## Protein SUR7 (SUR7) in Candida albicans

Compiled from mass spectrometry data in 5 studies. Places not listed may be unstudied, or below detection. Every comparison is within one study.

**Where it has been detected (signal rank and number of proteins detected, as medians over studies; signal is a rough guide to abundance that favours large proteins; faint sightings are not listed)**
  cultured cells; #810 of 3600 (3 studies, 470 to 860)
  bone marrow-derived macrophages (Mus musculus with Candida albicans); #1400 of 9300 (1 study)

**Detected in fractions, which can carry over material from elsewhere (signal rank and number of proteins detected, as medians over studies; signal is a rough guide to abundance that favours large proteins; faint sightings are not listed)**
  cultured cells, mitochondria; #230 of 2000 (1 study)

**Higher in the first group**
  Lee medium vs YNB minimal medium, in Candida albicans SC5314 cells: 2.4× (n=4)